## RPS8 (Small ribosomal subunit protein eS8) in Oryctolagus cuniculus [G1TJW1]

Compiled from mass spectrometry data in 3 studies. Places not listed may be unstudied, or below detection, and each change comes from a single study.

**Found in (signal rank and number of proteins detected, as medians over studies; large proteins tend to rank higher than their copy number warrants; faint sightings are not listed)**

• liver — no. 22 of 1100 (1 study)
• liver (Oryctolagus cuniculus with Rabbit haemorrhagic disease virus) — no. 29 of 1200 (1 study)
• heart left ventricle — no. 900 of 4300 (1 study)

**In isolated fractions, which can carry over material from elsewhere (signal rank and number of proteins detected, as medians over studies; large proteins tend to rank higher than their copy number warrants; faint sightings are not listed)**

• brain, extracellular vesicles — no. 340 of 1600 (1 study)